Toxoplasma gondii TGGT1_210840 arginine--tRNA ligase

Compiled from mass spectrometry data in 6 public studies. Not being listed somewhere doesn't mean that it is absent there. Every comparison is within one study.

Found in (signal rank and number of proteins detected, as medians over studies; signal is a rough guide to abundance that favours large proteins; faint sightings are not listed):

• tachyzoites; rank 340 of 4400 (3 studies, 270 to 460)
• cultured cells; rank 480 of 2600 (1 study)

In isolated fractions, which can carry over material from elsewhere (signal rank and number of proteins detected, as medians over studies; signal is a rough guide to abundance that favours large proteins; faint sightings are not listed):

• tachyzoites, secreted proteins; rank 39 of 610 (1 study)

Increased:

• cultured human cells | Toxoplasma gondii infection vs uninfected | quantified only in infected (n=6)